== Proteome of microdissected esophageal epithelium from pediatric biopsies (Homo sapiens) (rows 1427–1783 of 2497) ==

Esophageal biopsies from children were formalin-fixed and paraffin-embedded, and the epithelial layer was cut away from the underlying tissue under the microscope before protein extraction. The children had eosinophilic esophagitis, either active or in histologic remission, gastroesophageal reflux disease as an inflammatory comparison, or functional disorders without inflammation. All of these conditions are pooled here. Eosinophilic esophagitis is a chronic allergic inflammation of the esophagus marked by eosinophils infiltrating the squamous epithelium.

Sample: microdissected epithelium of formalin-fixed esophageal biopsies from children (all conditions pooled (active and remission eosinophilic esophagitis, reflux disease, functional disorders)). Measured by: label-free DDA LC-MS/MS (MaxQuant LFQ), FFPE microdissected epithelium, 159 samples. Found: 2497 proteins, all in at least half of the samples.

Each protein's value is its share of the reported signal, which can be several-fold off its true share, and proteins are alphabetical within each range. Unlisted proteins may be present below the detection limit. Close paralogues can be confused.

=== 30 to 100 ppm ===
- AACS
- ABCF1
- ACAA2
- ACAD9
- ACIN1
- ACO1
- ACOT7
- ACSL1
- ACTL6A
- ADAR
- ADD1
- ADSS2
- AFG3L2
- AGL
- AIMP2
- AK1
- ALAD
- ALDH16A1
- ALDH6A1
- ANK3
- ANXA9
- AP1M2
- AP2M1
- AP3B1
- AP3S1
- APOA4
- APOC3
- APOH
- APPL1
- ARFGAP2
- ARFIP1
- ARHGEF10L
- ATAD3A
- ATG3
- ATL2
- BAG6
- BCCIP
- BCLAF1
- BICDL2
- BNIPL
- BOLA2
- BROX
- C11orf54
- C5
- CALML5
- CARM1
- CASP3
- CD2AP
- CDH3
- CDK5RAP3
- CDV3
- CERS3
- CES1
- CHMP1A
- CHMP1B
- CISD1
- CISD2
- CLCA2
- COBLL1
- COMMD3
- COMMD9
- COPS4
- COTL1
- CPSF6
- CPT2
- CRKL
- CTBP1
- CUL3
- CUL5
- CZIB
- DAP3
- DBN1
- DCD
- DCN
- DDAH1
- DDX19A/DDX19B
- DGKA
- DHCR7
- DHRS1
- DIP2B
- DKC1
- DNAJC7
- DNAJC9
- DNPEP
- DOCK9
- DPYSL2
- DRG1
- DTYMK
- DUT
- ECHDC1
- EFCAB5
- EHD3
- EIF1AX/EIF1AY
- EIF2B2
- EIF5B
- ELOB
- ENDOD1
- EPS15L1
- ERLIN1
- ESRP2
- FAF2
- FAM114A1
- FAM120A
- FBP1
- FDFT1
- FEN1
- FERMT3
- FIS1
- FKBP8
- FLOT2
- FMR1
- FUBP3
- G3BP2
- GBE1
- GBP1
- GCLC
- GDI1
- GFPT1
- GLG1
- GLUL
- GM2A
- GMPPA
- GNA15
- GOLGA2
- GPC1
- GPS1
- GRN
- GYS1
- HCLS1
- HECTD1
- HMGN2
- HNRNPUL1
- HPRT1
- HRAS
- HSBP1
- HSD17B12
- HSDL2
- HSP90AB4P
- HSPB8
- IARS2
- IDE
- IGHG3
- IL18
- IMUP
- ISOC1
- ISOC2
- IST1
- ITGA2
- ITIH1
- KLK11
- KNG1
- KPNA4
- LAMTOR5
- LARP1
- LBR
- LEMD2
- LGALS1
- LLGL2
- LONP1
- LSM6
- LSP1
- LUC7L3
- MACF1
- MAPK13
- MAT2B
- MCCC2
- MCM3
- MCM4
- MCM7
- ME1
- METAP2
- MFF
- MLEC
- MPP7
- MTCH2
- MUC4
- MYCBP
- MYLK
- MYO5B
- MYO6
- NAA10
- NAA15
- NAXE
- NCLN
- NCSTN
- NDUFA8
- NDUFAB1
- NDUFB3
- NDUFB5
- NDUFS5
- NDUFS7
- NEBL
- NFKB1
- NIPSNAP1
- NIPSNAP2
- NIT2
- NLRX1
- NPLOC4
- NSUN2
- NT5C
- NUDC
- NUDT5
- NUP155
- OAT
- OGN
- OPA1
- OSBP
- OXCT1
- PABPC4
- PALLD
- PAPSS1
- PCCA
- PCK2
- PCYT1A/PCYT1B
- PDS5A
- PDXDC1
- PEA15
- PEF1
- PFDN2
- PFKM
- PITHD1
- PLCB3
- PLD3
- PLEKHA7
- PLG
- PLXNB2
- PML
- PMM2
- PPIC
- PPP1CB
- PPT1
- PRCP
- PRKACA
- PRKCD
- PRMT1
- PRMT5
- PRPF40A
- PRRC2C
- PRSS27
- PSMB9
- PSMD9
- PSMF1
- PTGES2
- PTGFRN
- PTGS1
- PTK6
- PTPRC
- PUF60
- PURA
- PYM1
- QSOX1
- RAB21
- RBM4/RBM4B
- RBM47
- RBM8A
- RCC1
- RCN1
- RELA
- RELCH
- RER1
- RPS6KA1
- S100A13
- SAE1
- SAFB
- SAP18
- SAR1B
- SCAMP3
- SCFD1
- SDCBP2
- SEC11A
- SEC23A
- SEC61A1
- SELENBP1
- SEPTIN11
- SEPTIN8
- SGPL1
- SH3BP1/BARGIN
- SLC25A1
- SLC25A24
- SLC27A4
- SMAP
- SMAP1
- SMARCC2
- SMC3
- SMU1
- SNRPA1
- SNRPC
- SNRPF
- SNX1
- SNX5
- SNX6
- SPCS3
- SPR
- SPTLC2
- SRC
- SRP54
- SRP72
- SRP9
- SRPRB
- SSRP1
- STAP2
- STAT6
- STRN
- STUB1
- STXBP2
- SUMF2
- SURF4
- SVIL
- TACC2
- TAP1
- TAPBP
- TBCB
- TES
- TEX15
- TFAM
- TFRC
- TGFBI
- THRAP3
- TIAL1
- TIMM50
- TKFC
- TM9SF3
- TMBIM1
- TMED3
- TMEM165
- TMEM205
- TNC
- TOMM22
- TOMM40
- TOP2B
- TOR1AIP1
- TP53I3
- TPP2
- TPPP3
- TPRG1
- TSG101
- TSTD1
- TTC9
- TTR
- TXLNA
- U2SURP
- UBA6
- UBE2M
- UBQLN2
- UBTF
- ULBP2/RAET1L/RAET1G
- UPF1
- VASP
- VBP1
- VDAC3
- VPS28
- VPS37B
- VSIG10L
- XRN2
- YKT6
- ZC3HAV1
- ZW10